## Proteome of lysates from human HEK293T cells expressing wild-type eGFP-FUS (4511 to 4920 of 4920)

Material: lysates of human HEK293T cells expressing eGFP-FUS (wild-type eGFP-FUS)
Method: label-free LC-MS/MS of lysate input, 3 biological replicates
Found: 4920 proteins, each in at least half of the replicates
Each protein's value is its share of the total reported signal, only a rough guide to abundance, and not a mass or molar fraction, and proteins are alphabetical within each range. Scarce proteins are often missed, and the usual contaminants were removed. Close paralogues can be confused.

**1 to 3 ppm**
ABHD12 – Lysophosphatidylserine lipase ABHD12
ABHD6 – Monoacylglycerol lipase ABHD6
ABI2 – Abl interactor 2
ACAD8 – Isobutyryl-CoA dehydrogenase, mitochondrial
ACOX3 – Peroxisomal acyl-coenzyme A oxidase 3
ACTA1 – Actin, alpha skeletal muscle
AIG1 – Androgen-induced gene 1 protein
ALKBH4 – Alpha-ketoglutarate-dependent dioxygenase alkB homolog 4
ALKBH6 – Probable RNA/DNA demethylase ALKBH6
ALKBH7 – Alpha-ketoglutarate-dependent dioxygenase alkB homolog 7, mitochondrial
ANAPC10 – Anaphase-promoting complex subunit 10
ANGEL2 – Protein angel homolog 2
ANO6 – Anoctamin-6
AP4B1 – AP-4 complex subunit beta-1
AP5S1 – AP-5 complex subunit sigma-1
ARFGAP3 – ADP-ribosylation factor GTPase-activating protein 3
ARHGAP18 – Rho GTPase-activating protein 18
ARID1A – AT-rich interactive domain-containing protein 1A
ARID4B – AT-rich interactive domain-containing protein 4B
ARPP19 – cAMP-regulated phosphoprotein 19
ASAP1 – Arf-GAP with SH3 domain, ANK repeat and PH domain-containing protein 1
ATG101 – Autophagy-related protein 101
ATG4C – Cysteine protease ATG4C
ATP6V0A2 – V-type proton ATPase 116 kDa subunit a 2
AURKA – Aurora kinase A
BCL2L12 – Bcl-2-like protein 12
BET1L – BET1-like protein
BLTP3B – Bridge-like lipid transfer protein family member 3B
BORCS7 – BLOC-1-related complex subunit 7
C15orf40 – UPF0235 protein C15orf40
C1D – Nuclear nucleic acid-binding protein C1D
C2orf76 – UPF0538 protein C2orf76
CACNA2D1 – Voltage-dependent calcium channel subunit alpha-2/delta-1
CAMKK2 – Calcium/calmodulin-dependent protein kinase kinase 2
CCDC18 – Coiled-coil domain-containing protein 18
CCDC8 – Coiled-coil domain-containing protein 8
CCDC85C – Coiled-coil domain-containing protein 85C
CD109 – CD109 antigen
CD320 – CD320 antigen
CDK17/CDK16 – Cyclin-dependent kinase 17
CDK2AP1/CDK2AP2 – Cyclin-dependent kinase 2-associated protein 1
CEP78 – Centrosomal protein of 78 kDa
CGGBP1 – CGG triplet repeat-binding protein 1
CGN – Cingulin
CHKA – Choline kinase alpha
CHMP6 – Charged multivesicular body protein 6
CHPT1 – Cholinephosphotransferase 1
CIAO2A – Cytosolic iron-sulfur assembly component 2A
CMC4 – Cx9C motif-containing protein 4
COBLL1 – Cordon-bleu protein-like 1
COL14A1 – Collagen alpha-1(XIV) chain
COL2A1 – Collagen alpha-1(II) chain
COLEC12 – Collectin-12
CORO1A – Coronin-1A
COX20 – Cytochrome c oxidase assembly protein COX20, mitochondrial
CRBN – Protein cereblon
CROT – Peroxisomal carnitine O-octanoyltransferase
CWC27 – Spliceosome-associated protein CWC27 homolog
DCAF15 – DDB1- and CUL4-associated factor 15
DGKH – Diacylglycerol kinase eta
DOCK10 – Dedicator of cytokinesis protein 10
DONSON – Protein downstream neighbor of Son
DROSHA – Ribonuclease 3
DTD2 – D-aminoacyl-tRNA deacylase 2
DYNC2I1 – Cytoplasmic dynein 2 intermediate chain 1
EBNA1BP2 – Probable rRNA-processing protein EBP2
ERAP1 – Endoplasmic reticulum aminopeptidase 1
ERBIN – Erbin
ERGIC2 – Endoplasmic reticulum-Golgi intermediate compartment protein 2
EVI5L – EVI5-like protein
EXD2 – Exonuclease 3'-5' domain-containing protein 2
F11R – Junctional adhesion molecule A
FAM83H – Protein FAM83H
FAM89A – Protein FAM89A
FANCG – Fanconi anemia group G protein
FPGS – Folylpolyglutamate synthase, mitochondrial
FSD1 – Fibronectin type III and SPRY domain-containing protein 1
GABPB1 – GA-binding protein subunit beta-1
GALNT7 – N-acetylgalactosaminyltransferase 7
GMIP – GEM-interacting protein
GOPC – Golgi-associated PDZ and coiled-coil motif-containing protein
GPAA1 – GPI-anchor transamidase component GPAA1
GPT2 – Alanine aminotransferase 2
GTF2A1 – Transcription initiation factor IIA subunit 1
HACE1 – E3 ubiquitin-protein ligase HACE1
HDAC4 – Histone deacetylase 4
HDAC7 – Histone deacetylase 7
HELZ2 – 3'-5' exoribonuclease HELZ2
HIF1AN – Hypoxia-inducible factor 1-alpha inhibitor
HMGN1 – Non-histone chromosomal protein HMG-14
HPCAL1/HPCA – Hippocalcin-like protein 1
HRAS – GTPase HRas
HS2ST1 – Heparan sulfate 2-O-sulfotransferase 1
HUS1 – Checkpoint protein HUS1
IFT74 – Intraflagellar transport protein 74 homolog
INTS5 – Integrator complex subunit 5
IP6K1 – Inositol hexakisphosphate kinase 1
IQCB1 – IQ calmodulin-binding motif-containing protein 1
JAM3 – Junctional adhesion molecule C
KEAP1 – Kelch-like ECH-associated protein 1
KHK – Ketohexokinase
LARP6 – La-related protein 6
LGALS3BP – Galectin-3-binding protein
LMAN2L – VIP36-like protein
LRCH4 – Leucine-rich repeat and calponin homology domain-containing protein 4
MAGI3 – Membrane-associated guanylate kinase, WW and PDZ domain-containing protein 3
MAP3K2 – Mitogen-activated protein kinase kinase kinase 2
MAPK9/MAPK10 – Mitogen-activated protein kinase 9
MARK1 – Serine/threonine-protein kinase MARK1
MAZ – Myc-associated zinc finger protein
MCRIP2 – MAPK regulated corepressor interacting protein 2
MED22 – Mediator of RNA polymerase II transcription subunit 22
MED8 – Mediator of RNA polymerase II transcription subunit 8
MICOS10 – MICOS complex subunit MIC10
MICOS13 – MICOS complex subunit MIC13
MIPOL1 – Mirror-image polydactyly gene 1 protein
MLXIP – MLX-interacting protein
MPLKIP – M-phase-specific PLK1-interacting protein
MPV17 – Mitochondrial inner membrane protein Mpv17
MRPS21 – Small ribosomal subunit protein bS21m
MSRA – Mitochondrial peptide methionine sulfoxide reductase
MTFP1 – Mitochondrial fission process protein 1
MTM1 – Myotubularin
MTMR9 – Myotubularin-related protein 9
MTPAP – Poly(A) RNA polymerase, mitochondrial
MTRF1L – Peptide chain release factor 1-like, mitochondrial
MTURN – Maturin
MYO5C – Unconventional myosin-Vc
NAA38 – N-alpha-acetyltransferase 38, NatC auxiliary subunit
NAA40 – N-alpha-acetyltransferase 40
NABP2 – SOSS complex subunit B1
NCOA2 – Nuclear receptor coactivator 2
NCS1 – Neuronal calcium sensor 1
NDUFA7 – NADH dehydrogenase [ubiquinone] 1 alpha subcomplex subunit 7
NDUFB7 – NADH dehydrogenase [ubiquinone] 1 beta subcomplex subunit 7
NEFL – Neurofilament light polypeptide
NFYB – Nuclear transcription factor Y subunit beta
NIFK – MKI67 FHA domain-interacting nucleolar phosphoprotein
NOP10 – H/ACA ribonucleoprotein complex subunit 3
NSUN4 – 5-cytosine rRNA methyltransferase NSUN4
NUDT4 – Diphosphoinositol polyphosphate phosphohydrolase 2
NUDT8 – Mitochondrial coenzyme A diphosphatase NUDT8
NUS1 – Dehydrodolichyl diphosphate synthase complex subunit NUS1
OCIAD1 – OCIA domain-containing protein 1
OIP5 – Protein Mis18-beta
OXNAD1 – Oxidoreductase NAD-binding domain-containing protein 1
PACSIN3 – Protein kinase C and casein kinase substrate in neurons protein 3
PGGT1B – Geranylgeranyl transferase type-1 subunit beta
PHF23 – PHD finger protein 23
PHF8 – Histone lysine demethylase PHF8
PIK3C2B – Phosphatidylinositol 4-phosphate 3-kinase C2 domain-containing subunit beta
PKP1 – Plakophilin-1
PLA2G12A – Group XIIA secretory phospholipase A2
PLCL2 – Inactive phospholipase C-like protein 2
PLEKHF2 – Pleckstrin homology domain-containing family F member 2
PLEKHM2 – Pleckstrin homology domain-containing family M member 2
PMF1 – Polyamine-modulated factor 1
POLB – DNA polymerase beta
PPFIBP1 – Liprin-beta-1
PPM1E – Protein phosphatase 1E
PPP1R14C – Protein phosphatase 1 regulatory subunit 14C
PPP1R21 – Protein phosphatase 1 regulatory subunit 21
PRKD3 – Serine/threonine-protein kinase D3
PROCR – Endothelial protein C receptor
PRORP – Mitochondrial ribonuclease P catalytic subunit
PROSER2 – Proline and serine-rich protein 2
PRXL2B – Prostamide/prostaglandin F synthase
PTPRG – Receptor-type tyrosine-protein phosphatase gamma
PUM3 – Pumilio homolog 3
PURB – Transcriptional regulator protein Pur-beta
RAB11FIP5 – Rab11 family-interacting protein 5
RAB22A – Ras-related protein Rab-22A
RAB24 – Ras-related protein Rab-24
RAB3A – Ras-related protein Rab-3A
RAB43 – Ras-related protein Rab-43
RAB8B – Ras-related protein Rab-8B
RAB9B – Ras-related protein Rab-9B
RACGAP1 – Rac GTPase-activating protein 1
RAD9A – Cell cycle checkpoint control protein RAD9A
RAMAC – RNA guanine-N7 methyltransferase activating subunit
RBL2 – Retinoblastoma-like protein 2
RCHY1 – RING finger and CHY zinc finger domain-containing protein 1
RECQL4 – ATP-dependent DNA helicase Q4
RETREG3 – Reticulophagy regulator 3
RFX1 – MHC class II regulatory factor RFX1
RIOK3 – Serine/threonine-protein kinase RIO3
RNMT – mRNA cap guanine-N(7) methyltransferase
RPAP2 – Putative RNA polymerase II subunit B1 CTD phosphatase RPAP2
RPF2 – Ribosome production factor 2 homolog
RPL7L1 – Ribosomal protein uL30-like
RPRD2 – Regulation of nuclear pre-mRNA domain-containing protein 2
RRP1B – Ribosomal RNA processing protein 1 homolog B
RSBN1L – Lysine-specific demethylase RSBN1L
RTKN – Rhotekin
RTN4IP1 – NAD(P)H oxidoreductase RTN4IP1, mitochondrial
SBF2 – Myotubularin-related protein 13
SCD5 – Stearoyl-CoA desaturase 5
SCYL3 – Protein-associating with the carboxyl-terminal domain of ezrin
SDHAF2 – Succinate dehydrogenase assembly factor 2, mitochondrial
SEC14L2 – SEC14-like protein 2
SERINC1 – Serine incorporator 1
SHCBP1 – SHC SH2 domain-binding protein 1
SKA1 – SKA complex subunit 1
SKA3 – Spindle and kinetochore-associated protein 3
SLC12A7 – Solute carrier family 12 member 7
SMIM13 – Small integral membrane protein 13
SMPDL3B – Acid sphingomyelinase-like phosphodiesterase 3b
SMUG1 – Single-strand selective monofunctional uracil DNA glycosylase
SNTB2 – Beta-2-syntrophin
SORBS1 – Sorbin and SH3 domain-containing protein 1
SPA17 – Sperm surface protein Sp17
SPAST – Spastin
STEEP1 – STING ER exit protein
STX3 – Syntaxin-3
SURF6 – Surfeit locus protein 6
TAB2 – TGF-beta-activated kinase 1 and MAP3K7-binding protein 2
TAF5 – Transcription initiation factor TFIID subunit 5
TAOK3 – Serine/threonine-protein kinase TAO3
TARBP2 – RISC-loading complex subunit TARBP2
TDRD7 – Tudor domain-containing protein 7
THOC6 – THO complex subunit 6
THTPA – Thiamine-triphosphatase
TIA1 – Cytotoxic granule associated RNA binding protein TIA1
TIMM10 – Mitochondrial import inner membrane translocase subunit Tim10
TIMM17A – Mitochondrial import inner membrane translocase subunit Tim17-A
TMEM41B – Transmembrane protein 41B
TMTC3 – Protein O-mannosyl-transferase TMTC3
TOMM6 – Mitochondrial import receptor subunit TOM6 homolog
TOPAZ1 – Protein TOPAZ1
TOR1B – Torsin-1B
TOR2A – Torsin-2A
TPM2 – Tropomyosin beta chain
TRIM26 – Tripartite motif-containing protein 26
TRIP4 – Activating signal cointegrator 1
TSPAN13 – Tetraspanin-13
TTC39C – Tetratricopeptide repeat protein 39C
TTF2 – Transcription termination factor 2
TTK – Dual specificity protein kinase TTK
TXNL4A – Thioredoxin-like protein 4A
TYW1/TYW1B – S-adenosyl-L-methionine-dependent tRNA 4-demethylwyosine synthase TYW1
UGT8 – 2-hydroxyacylsphingosine 1-beta-galactosyltransferase
ULK1 – Serine/threonine-protein kinase ULK1
UNC13B/UNC13A – Protein unc-13 homolog B
UNC93B1 – Protein unc-93 homolog B1
VAMP4 – Vesicle-associated membrane protein 4
VEZT – Vezatin
VHL – von Hippel-Lindau disease tumor suppressor
WASH6P – WAS protein family homolog 6
YAE1 – Protein YAE1 homolog
ZBTB8OS – Protein archease
ZFHX2 – Zinc finger homeobox protein 2
ZMYM1 – Zinc finger MYM-type protein 1
ZMYM3 – Zinc finger MYM-type protein 3
ZNF426 – Zinc finger protein 426
ZNF706 – Zinc finger protein 706
ZNF787 – Zinc finger protein 787

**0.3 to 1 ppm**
ABCB10 – ATP-binding cassette sub-family B member 10, mitochondrial
ACBD7 – Acyl-CoA-binding domain-containing protein 7
ACY1 – Aminoacylase-1
ADAM9 – Disintegrin and metalloproteinase domain-containing protein 9
ADGRL2 – Adhesion G protein-coupled receptor L2
ANAPC4 – Anaphase-promoting complex subunit 4
ANKRD13D/ANKRD13A – Ankyrin repeat domain-containing protein 13D
ANKRD27 – Ankyrin repeat domain-containing protein 27
AP1G2 – AP-1 complex subunit gamma-like 2
ARL5B – ADP-ribosylation factor-like protein 5B
ARV1 – Protein ARV1
BAD – Bcl2-associated agonist of cell death
BLOC1S5 – Biogenesis of lysosome-related organelles complex 1 subunit 5
BORCS8 – BLOC-1-related complex subunit 8
C16orf87 – UPF0547 protein C16orf87
C18orf21 – UPF0711 protein C18orf21
C1orf122 – Uncharacterized protein C1orf122
C3orf38 – Uncharacterized protein C3orf38
CACNA2D2 – Voltage-dependent calcium channel subunit alpha-2/delta-2
CAMKMT – Calmodulin-lysine N-methyltransferase
CBR4 – 3-oxoacyl-[acyl-carrier-protein] reductase
CCDC28A – Coiled-coil domain-containing protein 28A
CCDC80 – Coiled-coil domain-containing protein 80
CDC7 – Cell division cycle 7-related protein kinase
CELSR1 – Cadherin EGF LAG seven-pass G-type receptor 1
CEP20 – Centrosomal protein 20
CFAP410 – Cilia- and flagella-associated protein 410
CHAF1A – Chromatin assembly factor 1 subunit A
CHTF8 – Chromosome transmission fidelity protein 8 homolog
CLMN – Calmin
CMC2 – COX assembly mitochondrial protein 2 homolog
COX14 – Cytochrome c oxidase assembly protein COX14
CPTP – Ceramide-1-phosphate transfer protein
CYSTM1 – Cysteine-rich and transmembrane domain-containing protein 1
DEPDC7 – DEP domain-containing protein 7
DHRS2 – Dehydrogenase/reductase SDR family member 2, mitochondrial
DNAJC1 – DnaJ homolog subfamily C member 1
DNAL1 – Dynein axonemal light chain 1
DNLZ – DNL-type zinc finger protein
DYM – Dymeclin
EFR3A – Protein EFR3 homolog A
ELP6 – Elongator complex protein 6
EMC9 – ER membrane protein complex subunit 9
ESF1 – ESF1 homolog
FAM210A – Protein FAM210A
FAM3A – Protein FAM3A
FBXL8 – F-box/LRR-repeat protein 8
FIG4 – Polyphosphoinositide phosphatase
FOXC1/FOXC2 – Forkhead box protein C1
FRG1 – Protein FRG1
GABPB2 – GA-binding protein subunit beta-2
GDAP2 – Ganglioside-induced differentiation-associated protein 2
GET1 – Guided entry of tail-anchored proteins factor 1
GIGYF1 – GRB10-interacting GYF protein 1
GLCCI1 – Glucocorticoid-induced transcript 1 protein
GLIPR2 – Golgi-associated plant pathogenesis-related protein 1
GLRX2 – Glutaredoxin-2, mitochondrial
GRN – Progranulin
GXYLT1 – Glucoside xylosyltransferase 1
HECW2 – E3 ubiquitin-protein ligase HECW2
IFT22 – Intraflagellar transport protein 22 homolog
IGSF3 – Immunoglobulin superfamily member 3
KBTBD6/KBTBD7 – Kelch repeat and BTB domain-containing protein 6
KLHL11 – Kelch-like protein 11
LCMT2 – tRNA wybutosine-synthesizing protein 4
MAGEA1 – Melanoma-associated antigen 1
MAP7D2 – MAP7 domain-containing protein 2
MAPK8 – Mitogen-activated protein kinase 8
MCRIP1 – Mapk-regulated corepressor-interacting protein 1
MELK – Maternal embryonic leucine zipper kinase
METTL15 – 12S rRNA N(4)-cytidine methyltransferase METTL15
MORF4L1 – Mortality factor 4-like protein 1
MRPL35 – Large ribosomal subunit protein bL35m
MSMO1 – Methylsterol monooxygenase 1
MTA1 – Metastasis-associated protein MTA1
MTRES1 – Mitochondrial transcription rescue factor 1
MUC5AC – Mucin-5AC
MYO5A – Unconventional myosin-Va
NAA30 – N-alpha-acetyltransferase 30
NKIRAS1 – NF-kappa-B inhibitor-interacting Ras-like protein 1
NOC3L – Nucleolar complex protein 3 homolog
NR3C1 – Glucocorticoid receptor
NUDT16L1 – Tudor-interacting repair regulator protein
OFD1 – Centriole and centriolar satellite protein OFD1
OPA3 – Optic atrophy 3 protein
ORMDL2 – ORM1-like protein 2
PABIR2 – PABIR family member 2
POFUT2 – GDP-fucose protein O-fucosyltransferase 2
PPAN – Suppressor of SWI4 1 homolog
PPP1R13L – RelA-associated inhibitor
PRKAR2B – cAMP-dependent protein kinase type II-beta regulatory subunit
PYURF – Protein preY, mitochondrial
RAB28 – Ras-related protein Rab-28
RAB29 – Ras-related protein Rab-7L1
RAB39B – Ras-related protein Rab-39B
RABEP2 – Rab GTPase-binding effector protein 2
RCOR3 – REST corepressor 3
RNASEL – 2-5A-dependent ribonuclease
RNF185 – E3 ubiquitin-protein ligase RNF185
RP2 – Protein XRP2
RPL36AL – Ribosomal protein eL42-like
RTN2 – Reticulon-2
SCAF1 – Splicing factor, arginine/serine-rich 19
SELENOT – Thioredoxin reductase-like selenoprotein T
SIK3 – Serine/threonine-protein kinase SIK3
SIN3B – Paired amphipathic helix protein Sin3b
SIRT3 – NAD-dependent protein deacetylase sirtuin-3, mitochondrial
SLC1A3 – Excitatory amino acid transporter 1
SLC25A20 – Mitochondrial carnitine/acylcarnitine carrier protein
SLC27A3 – Long-chain fatty acid transport protein 3
SPATS2L – SPATS2-like protein
SRSF10 – Serine/arginine-rich splicing factor 10
STAT6 – Signal transducer and activator of transcription 6
STK36 – Serine/threonine-protein kinase 36
TCF3 – Transcription factor E2-alpha
TCTN3 – Tectonic-3
TGS1 – Trimethylguanosine synthase
TLK1 – Serine/threonine-protein kinase tousled-like 1
TMEM160 – Transmembrane protein 160
TMEM50B – Transmembrane protein 50B
TMOD1 – Tropomodulin-1
TNIP1 – TNFAIP3-interacting protein 1
TOP2B – DNA topoisomerase 2-beta
TPBG – Trophoblast glycoprotein
TRMT13 – tRNA:m(4)X modification enzyme TRM13 homolog
TRMT44 – Probable tRNA (uracil-O(2)-)-methyltransferase
TTC17 – Tetratricopeptide repeat protein 17
TUBGCP5 – Gamma-tubulin complex component 5
UBA52 – Ubiquitin-ribosomal protein eL40 fusion protein
UBE2L6 – Ubiquitin/ISG15-conjugating enzyme E2 L6
UBR3 – E3 ubiquitin-protein ligase UBR3
UQCC3 – Ubiquinol-cytochrome-c reductase complex assembly factor 3
UQCC4 – Ubiquinol-cytochrome c reductase complex assembly factor 4
UTP25 – U3 small nucleolar RNA-associated protein 25 homolog
WDR35 – WD repeat-containing protein 35
WDR36 – WD repeat-containing protein 36
WDR37 – WD repeat-containing protein 37
WWP2 – NEDD4-like E3 ubiquitin-protein ligase WWP2
XRCC3 – DNA repair protein XRCC3
ZC3H7A – Zinc finger CCCH domain-containing protein 7A
ZNF845 – Zinc finger protein 845
ZNHIT3 – Zinc finger HIT domain-containing protein 3

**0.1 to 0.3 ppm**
AMD1 – S-adenosylmethionine decarboxylase proenzyme
APOBEC3C – DNA dC->dU-editing enzyme APOBEC-3C
MTERF4 – Transcription termination factor 4, mitochondrial
NBN – Nibrin
NCOA4 – Nuclear receptor coactivator 4
PKP2 – Plakophilin-2
SCAP – Sterol regulatory element-binding protein cleavage-activating protein
SCLT1 – Sodium channel and clathrin linker 1
SREK1IP1 – Protein SREK1IP1
TPD52L1 – Tumor protein D53
ZSWIM7 – Zinc finger SWIM domain-containing protein 7

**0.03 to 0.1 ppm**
DAP – Death-associated protein 1